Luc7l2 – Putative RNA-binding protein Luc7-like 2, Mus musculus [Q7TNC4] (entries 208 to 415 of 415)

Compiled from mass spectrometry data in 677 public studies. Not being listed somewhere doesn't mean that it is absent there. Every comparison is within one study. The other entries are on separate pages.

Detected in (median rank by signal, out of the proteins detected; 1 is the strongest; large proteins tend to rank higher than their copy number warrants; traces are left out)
- calvaria; #1600 of 4600 (1 study)
- colon absorptive progenitor cells; #950 of 1600 (1 study)
- cortical astrocytes; #1900 of 6500 (1 study)
- bone marrow-derived dendritic cells (Mus musculus with Murine coronavirus); #1200 of 2600 (1 study)
- granulosa cells; #1300 of 3200 (1 study)
- distal colon; #1800 of 6000 (1 study)
- left ventricle; #1700 of 4800 (5 studies, 1300 to 2800)
- neuroblastoma tumor; #2200 of 8200 (2 studies, 1300 to 3000)
- B16-F10 cells; #2100 of 7400 (1 study)
- gonadal adipose tissue; #1900 of 6400 (1 study)
- Th17 cells; #1700 of 4600 (2 studies, 1200 to 2100)
- BMA3.1A7 cells; #1800 of 5500 (1 study)
- glomeruli; #2400 of 9700 (1 study)
- embryo; #1800 of 5400 (2 studies, 930 to 2700)
- RIL-175 cells; #1100 of 1900 (1 study)
- lens; #1400 of 3100 (2 studies, 960 to 1800)
- kidney; #1800 of 5500 (20 studies, middle half 1600 to 1900)
- colon enterocytes; #970 of 1500 (1 study)
- brain endothelial cells; #1600 of 4300 (5 studies, 670 to 2500)
- embryo head; #2200 of 7400 (1 study)
- heart left ventricle; #1600 of 4200 (3 studies, 880 to 2300)
- MH22a cells; #2000 of 6300 (1 study)
- muscle; #1500 of 3500 (2 studies, 1300 to 1700)
- sciatic nerve; #2100 of 6400 (5 studies, 1800 to 2900)
- oocytes; #1800 of 4700 (2 studies, 1200 to 2400)
- liver; #1800 of 4900 (72 studies, middle half 1500 to 2200)
- proximal colon; #2000 of 5900 (1 study)
- gastric epithelial cells; #1700 of 4400 (1 study)
- gastruloids; #1900 of 5000 (1 study)
- dorsal root ganglion macrophages; #1100 of 1900 (1 study)
- colonic mucus; #1000 of 1500 (1 study)
- primary hepatocytes; #1900 of 4900 (2 studies, 1700 to 2100)
- colon epithelium (Mus musculus with Citrobacter rodentium); #2200 of 6300 (1 study)
- heart; #1900 of 4700 (18 studies, middle half 1600 to 2200)
- back skin; #1700 of 3600 (1 study)
- aortic arch; #1200 of 1900 (2 studies, 1100 to 1400)
- activated T cells; #1300 of 2300 (1 study)
- C2C12 myoblasts; #1200 of 1700 (1 study)
- hippocampal neurons; #2400 of 7300 (2 studies, 1600 to 3300)
- colon epithelial cells; #2400 of 6800 (3 studies, 2000 to 2400)
- forepaw; #1700 of 3500 (1 study)
- pericytes; #2100 of 5000 (1 study)
- reticulocytes; #1500 of 2500 (1 study)
- GT1-7 cells; #1800 of 3700 (1 study)
- oocytes and preimplantation embryos; #1500 of 2600 (1 study)
- brain; #2100 of 5100 (33 studies, middle half 1600 to 2400)
- hypothalamus; #2300 of 6200 (4 studies, 2100 to 3500)
- renal proximal tubule cells; #1300 of 2000 (1 study)
- hippocampus; #2100 of 4800 (23 studies, middle half 1400 to 2300)
- colon; #1700 of 3400 (11 studies, middle half 1300 to 2000)
- circle of Willis; #1900 of 4000 (1 study)
- prostate; #1700 of 3100 (2 studies)
- right ventricle; #2100 of 4900 (3 studies, 1400 to 2200)
- muscle-tendon junction; #1800 of 3400 (1 study)
- podocytes; #2300 of 5500 (2 studies, 570 to 4000)
- cerebral cortex; #2200 of 5000 (13 studies, middle half 2100 to 2500)
- visceral adipose tissue; #2400 of 6300 (2 studies, 1900 to 3000)
- bone marrow-derived macrophages (Mus musculus with Mycobacterium avium); #1400 of 2100 (1 study)
- spinal cord; #2300 of 5300 (2 studies, 2100 to 2400)
- blastocyst; #2100 of 4400 (3 studies, 1800 to 2700)
- skeletal muscle; #1900 of 3700 (9 studies, middle half 1400 to 2300)
- cerebral microvessels; #1600 of 2300 (1 study)
- aorta; #2200 of 4400 (3 studies, 1100 to 2400)
- C2C12 myotubes; #2000 of 3800 (3 studies, 1400 to 2500)
- subcutaneous white adipose tissue; #2600 of 5900 (2 studies, 1900 to 3200)
- Purkinje cells; #1700 of 2600 (1 study)
- lymph node fibroblastic reticular cells; #1800 of 2800 (1 study)
- 3T3-L1 adipocytes; #1900 of 3000 (1 study)
- brown adipose tissue; #2500 of 5300 (6 studies, 2100 to 3400)
- alveolar macrophages; #2200 of 4000 (1 study)
- cardiomyocytes; #2700 of 5800 (2 studies, 2600 to 2800)
- quadriceps muscle; #2500 of 4700 (2 studies, 1800 to 3200)
- ventral tegmental area; #2100 of 3200 (1 study)
- nucleus pulposus; #2400 of 4300 (1 study)
- gastrocnemius muscle; #2400 of 4300 (2 studies, 2000 to 2800)
- soleus muscle; #2600 of 5000 (3 studies, 1200 to 2800)
- subcutaneous adipose tissue; #3000 of 6200 (2 studies, 2500 to 3500)
- kidney tubules; #3000 of 6100 (2 studies, 2500 to 3500)
- corpus callosum; #2800 of 5100 (2 studies, 2000 to 3600)
- morula; #2600 of 4300 (2 studies, 2000 to 3100)
- striatum; #3000 of 5700 (7 studies, 850 to 3200)
- prefrontal cortex; #3100 of 6200 (3 studies, 2000 to 3600)
- mini-oocytes; #3100 of 6000 (1 study)
- tendon; #2400 of 3600 (1 study)
- thalamus; #3900 of 8800 (1 study)
- adipose tissue; #3400 of 6500 (1 study)
- cortico-hippocampal neurons; #2600 of 3800 (1 study)
- midbrain; #3200 of 5100 (1 study)
- brainstem; #3200 of 5000 (2 studies, 1800 to 4500)
- sperm; #3000 of 4600 (2 studies, 2700 to 3400)
- E0771 cells; #4200 of 6000 (1 study)

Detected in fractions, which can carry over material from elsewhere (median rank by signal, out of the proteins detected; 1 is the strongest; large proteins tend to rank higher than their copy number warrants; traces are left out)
- liver, pericentric heterochromatin; #100 of 2100 (1 study)
- liver, nucleus; #130 of 2800 (1 study)
- brain, nucleus; #190 of 3100 (1 study)
- iKras PDAC cells, RNA-bound proteins (OOPS interface); #170 of 2200 (1 study)
- brain, pericentric heterochromatin; #200 of 2800 (1 study)
- embryonic stem cells, nuclear extract; #250 of 3800 (1 study)
- M1 myeloid leukemia cells, cell surface; #140 of 990 (1 study)
- bone marrow, cytoplasm; #450 of 7300 (1 study)
- testis, 80S ribosomes; #210 of 1300 (1 study)
- macrophages, ribosomes; #220 of 1400 (1 study)
- retina outer nuclear layer, outer nuclear layer; #390 of 3200 (1 study)
- early differentiated embryonic stem cells, chromatin; #450 of 4200 (1 study)
- embryonic stem cells, chromatin; #400 of 3200 (5 studies, 140 to 520)
- kidney, nuclear extract; #620 of 7200 (1 study)
- C2C12 cells, cytoplasm; #650 of 6900 (1 study)
- mesothelial cells, cytosol; #520 of 4200 (1 study)
- mesothelial cells, membranes; #650 of 6000 (1 study)
- pluripotent stem cells, chromatin; #650 of 5600 (1 study)
- forebrain excitatory neurons, nucleus; #410 of 2100 (1 study)
- embryonic stem cells, mitotic chromosomes; #490 of 3100 (1 study)
- liver, nuclear extract; #720 of 6500 (1 study)
- SCLC cells, extracellular vesicles; #430 of 2300 (1 study)
- MIN6 cells, extracellular vesicles; #300 of 1100 (1 study)
- brain and spinal cord, myelin; #610 of 4400 (1 study)
- retina, membranes; #610 of 4200 (1 study)
- stem cells, chromatin; #630 of 4300 (1 study)
- embryonic stem cells, nucleus; #690 of 4900 (2 studies, 510 to 880)
- MH-S cells, extracellular vesicles; #710 of 4300 (1 study)
- spleen, integral membranes; #550 of 2200 (1 study)
- lung, nuclear extract; #1000 of 7400 (1 study)
- epiblast stem cells, chromatin; #780 of 4000 (1 study)
- T-cell blasts, T-cell immunological synaptosomes; #710 of 3300 (1 study)
- pachytene/diplotene/diakinesis spermatocytes, chromatin; #580 of 2000 (1 study)
- liver, post-nuclear supernatant; #880 of 3800 (1 study)
- bone marrow neutrophils, neutrophil extracellular traps; #1000 of 4600 (1 study)
- C2C12 cells, nucleus; #1200 of 5800 (1 study)
- bone marrow, membranes; #1500 of 8500 (1 study)
- bone marrow neutrophils, neutrophil extracellular traps (Mus musculus with SFTS virus); #1100 of 4200 (1 study)
- small intestinal epithelial cells, cytosol; #1200 of 4900 (1 study)
- hepatic stellate cells, membranes; #1100 of 3900 (1 study)
- small intestinal epithelial cells, membranes; #1600 of 6400 (1 study)
- cerebral cortex, cytosol; #2100 of 8200 (1 study)
- hippocampus, cytosol; #2200 of 7800 (1 study)

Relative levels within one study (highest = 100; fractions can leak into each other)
- thymus 100, spleen 42, lung 12, kidney 3
- blastocyst 100, morula 65, 8-cell embryo 58, 4-cell embryo 45, down to late 2-cell embryo 37
- microglia 100, cultured microglia 23, BV-2 cells 18
- bone marrow 100, spleen 82, large intestine 58, brain 53, down to lung 37
- paw skin 100, dorsal root ganglion 89, sciatic nerve 46, dorsal spinal cord 35
- cerebellum 100, olfactory bulb 62, septum 59, frontal cortex 52, down to tectum 43
- cone photoreceptors 100, rod photoreceptors 85, retina 44
- fractions of 4T1 cells: small extracellular vesicles 100, 2800 g pellet 57, large extracellular vesicles 56, blebbisomes 13, down to motile vesicles 7

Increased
- trametinib plus nintedanib (3 days) vs untreated [secreted proteins in concentrated culture supernatant of mouse 9091 pancreatic cancer cells]: 7.4x (n=3)
- trametinib plus nintedanib (7 days) vs untreated [secreted proteins in concentrated culture supernatant of mouse 9091 pancreatic cancer cells]: 8.9x (n=3)
- EGF + bFGF vs bFGF alone (10-day culture) [astrocytes cultured from postnatal cerebral cortex of C57BL/6J mice]: 1.8x (n=4)
- 120 h vs 0 h [mouse embryonic stem cell-derived gastruloids]: 1.5x (n=3)
- unilateral ureteral obstruction vs sham operation [kidney of adult mice]: 10x (n=5)
- 4F mini-oocytes (day 21) vs in vivo fully grown oocytes [oocyte-like cells (mini-oocytes) induced in culture from mouse embryonic stem cells vs fully grown oocytes collected from ovaries of mice]: 3.7x (n=3)
- 8F mini-oocytes (day 21) vs in vivo fully grown oocytes [oocyte-like cells (mini-oocytes) induced in culture from mouse embryonic stem cells vs fully grown oocytes collected from ovaries of mice]: 2.9x (n=3)
- Maea conditional knockout (Vav1-Cre) vs wild type [sorted blood reticulocytes of mice]: 1.3x (n=2)
- Pkp2 conditional knockout vs control [right ventricle of mice]: 1.3x (n=5)

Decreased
- Lactobacillus reuteri lysate vs untreated, day 8 of differentiation [3T3-L1 adipocytes differentiated in culture]: 1.7x (n=4)
- LPS + IL-4 stimulation vs naive [primary B cells from mouse lymph nodes, activated in culture]: 1.5x (n=3)
- 4 weeks vs 1 week of age [brain of C57BL/6J mice]: 1.7x (n=9)
- 2i + LIF medium vs serum + LIF medium [chromatin purified by SPACE from 46C mouse embryonic stem cells]: 1.6x (n=2)
- day 4 neutrophils vs day 0 progenitors, control cells [neutrophils differentiated from mouse Hoxb8 cells for 4 days vs mouse Hoxb8 cell-derived progenitors, before differentiation]: 1.6x (n=3)
- 4 weeks vs 1 week of age [kidney of C57BL/6J mice]: 1.7x (n=10)
- postnatal day 30 vs postnatal day 1, wild type [whole lenses of postnatal day 30 C57BL/6J mice vs whole lenses of postnatal day 1 C57BL/6J mice]: 1.3x (n=3)
- IMT vs vehicle, both on a chow diet [ultrapure mitochondria isolated from liver of adult male C57BL/6N mice on a chow diet]: 2x (n=3)
- 32 °C vs 37 °C, both in 350 mOsm/l medium [quiescent primary lung fibroblasts from mice, grown to confluence in culture]: 1.4x (n=2)
- alectinib vs DMSO [mouse lung tumor-derived cells expressing Eml4-Alk variant 1]: 2.1x (n=4)
- valinomycin with oleic acid vs valinomycin alone [mouse NIH-3T3 fibroblasts]: 2.4x (n=3)
- postnatal day 15 vs day 10 [oocytes isolated from mouse ovaries]: 2.4x (n=6)
- beta-cell Vps41 knockout vs floxed control [pancreatic islets of female mice]: 1.6x (n=3)
- beta-cell Atg7 knockout vs littermate control [islets of Langerhans from young adult mice]: 1.3x (n=3)
- 24 h 2D culture of primary hepatocytes vs whole liver [primary hepatocytes isolated from liver of adult male C57BL/6NTac mice and 2D-cultured vs liver of adult male C57BL/6NTac mice]: 3x (n=8)
- IFN-γ activation vs resting [phagosomes isolated from RAW264.7 mouse macrophages]: 1.6x (n=3)

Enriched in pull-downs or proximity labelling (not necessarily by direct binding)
- anti-EZH2 pull-down vs IgG control [immunoprecipitates from the cytoplasmic fraction of mouse B16 melanoma cells]: 3x (n=3)
- anti-RBM5 mouse antibody pull-down vs no-antibody control, wild type [brain tissue of wild-type and R6/2 Huntington's disease model mice, co-immunoprecipitation]: 4.4x (n=4)
- anti-RBM5 rabbit antibody pull-down vs no-antibody control, wild type [brain tissue of wild-type and R6/2 Huntington's disease model mice, co-immunoprecipitation]: 10x (n=4)
- anti-GR pull-down vs IgG pull-down, in wild-type cells [anti-GR ChIP pull-downs from mouse embryonic fibroblasts]: 2.3x (n=3)
- full-length ZFP57-TurboID pull-down vs TurboID alone [streptavidin pull-downs of biotinylated proteins from nuclei of mouse embryonic stem cells]: 7.2x (n=4)
- TRF2 ChIP vs IgG ChIP [ChIP pull-downs of crosslinked chromatin from mouse R1E embryonic stem cells]: 2.8x (n=4)
- GFP-N-WASP pull-down vs GFP alone, both unstimulated for 15 min [GFP-Trap pull-downs from N-WASP CRISPR knockout mouse KPC pancreatic cancer cells stably expressing GFP or GFP-N-WASP]: 4.8x (n=3)
- GFP-N-WASP pull-down vs GFP alone, both stimulated with LPA for 15 min [GFP-Trap pull-downs from N-WASP CRISPR knockout mouse KPC pancreatic cancer cells stably expressing GFP or GFP-N-WASP]: 3.6x (n=3)
- GR ChIP vs IgG ChIP, low-fat diet [anti-GR chromatin pull-downs from liver of mice on a low-fat diet vs anti-IgG chromatin pull-downs from liver of mice on a low-fat diet]: 3.4x (n=3)
- TRF2 ChIP vs IgG ChIP [ChIP pull-downs of crosslinked chromatin from mouse liver]: 53x (n=4)
- pSer2-RNAPII pull-down vs IgG control [anti-pSer2-RNAPII immunoprecipitates from mouse embryonic fibroblasts vs anti-IgG control immunoprecipitates from mouse embryonic fibroblasts]: 3.4x (n=3)
- anti-ARGLU1 pull-down vs IgG, both vehicle-treated [RIME antibody pull-downs from mouse Neuro-2a cells]: 8.5x (n=2)
- anti-ARGLU1 pull-down vs IgG, both dexamethasone-treated [RIME antibody pull-downs from mouse Neuro-2a cells]: 20x (n=2)
- SSBP1 antibody vs PABPC1 antibody [antibody-guided proximity-labeling pull-downs from mouse RAW264.7 macrophage cells]: 4.1x (n=3)
- double-stranded ISD vs single-stranded ISD DNA [nucleic acid affinity pull-downs from lysates of mouse RAW 264.7 macrophages]: 19x (n=4)
- RNA:ISD hybrid vs single-stranded ISD DNA [nucleic acid affinity pull-downs from lysates of mouse RAW 264.7 macrophages]: 19x (n=4)

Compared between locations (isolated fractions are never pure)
- MoVes vs small EVs [extracellular vesicles from mouse 4T1 breast cancer cells]: 9.3x lower (n=3)
- MoVes vs large EVs [extracellular vesicles from mouse 4T1 breast cancer cells]: 6.7x lower (n=3)
- isolated brain endothelial cells vs full brain tissue [Mus musculus]: 3.3x higher (n=4)
- cerebellum vs hippocampus, males [Mus musculus synaptic membranes]: 5.1x higher (n=4)
- cerebellum vs frontal cortex [Mus musculus]: 1.9x higher (n=8)
- dorsal spinal cord vs dorsal root ganglia [Mus musculus]: 2.5x lower (n=6)
- BFP-positive vs reporter-negative cells [FACS-sorted cells from mouse embryonic stem cell-derived gastruloids]: 1.6x lower (n=3)
- left atrium vs left ventricle [heart tissue of mice]: 1.7x lower (n=3)
- lung vs kidney [Mus musculus]: 4.2x higher (n=3)
- lung vs liver, ZT7 [Mus musculus nuclear extract]: 2.2x lower (n=3)
- nucleus vs whole cell input [mouse neural stem cells]: 1.5x lower (n=4)
- nucleus vs cytosol [mouse neural stem cells]: 2x lower (n=4)
- outer nuclear layer vs photoreceptor segments, in control mice [Mus musculus]: 10x higher (n=6)
- TIS vs parental cell lysate [Mus musculus T-cell blasts]: 6.6x lower (n=3)
- exosomes vs parental cell lysate [Mus musculus T-cell blasts]: 8.3x lower (n=3)
- thymus vs spleen [Mus musculus]: 2x higher (n=3)

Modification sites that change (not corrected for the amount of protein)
- S281+S283 phosphorylation (Q7TNC4): TrkC D240A;D242A knock-in vs wild type [cortex of 4-6 week-old mice]: 2x lower (n=4)
- S313+S315 phosphorylation (Q7TNC4): TrkC D240A;D242A knock-in vs wild type [cortex of 4-6 week-old mice]: 1.3x lower (n=4)
- S383 phosphorylation (Q7TNC4): Ybx1 shRNA knockdown vs non-targeting shRNA [mouse Ba/F3 pro-B cells expressing JAK2 V617F]: 1.7x higher (n=4)
- S384 phosphorylation (Q7TNC4): Ybx1 shRNA knockdown vs non-targeting shRNA [mouse Ba/F3 pro-B cells expressing JAK2 V617F]: 1.7x higher (n=4)
- S384 phosphorylation (Q7TNC4): 450 mOsm/l medium vs 350 mOsm/l control, both at 37 °C [quiescent primary lung fibroblasts from mice, grown to confluence in culture]: 1.8x higher (n=2)
- S384 phosphorylation (Q7TNC4): 32 °C vs 37 °C, both in 350 mOsm/l medium [quiescent primary lung fibroblasts from mice, grown to confluence in culture]: 1.6x higher (n=2)
- T17 phosphorylation (Q7TNC4): quizartinib (24 h) vs untreated [mouse Ba/F3 cells expressing FLT3-ITD with the insertion in the juxtamembrane domain]: 1.9x higher (n=4)
- T17 phosphorylation (Q7TNC4): day 3 vs day 1 after plating, Erk1 R84H [mouse NIH3T3 cell clones stably expressing human Erk1]: 2.3x lower (n=3)
- T17 phosphorylation (Q7TNC4): BVD-523 vs no inhibitor, Erk1 R84S, day 3 [mouse NIH3T3 cell clones stably expressing human Erk1]: 3.5x lower (n=3)